## 2,4-Dihydroxybenzoic acid

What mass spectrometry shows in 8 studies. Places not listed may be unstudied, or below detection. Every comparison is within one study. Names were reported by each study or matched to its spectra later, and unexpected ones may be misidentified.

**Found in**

  blood plasma (Homo sapiens); 2 studies
  cultured cells (Saccharomyces cerevisiae); 2 studies
  fruit (Eriobotrya japonica); 1 study
  blood serum (Mus musculus); 1 study
  fruit (Prunus armeniaca); 1 study

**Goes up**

  infested gallery phloem vs adjacent uninfested phloem — phloem of white ash (Fraxinus americana) trees infested by emerald ash borer, sampled in a natural forest — quantified only in White ash gallery (n=4)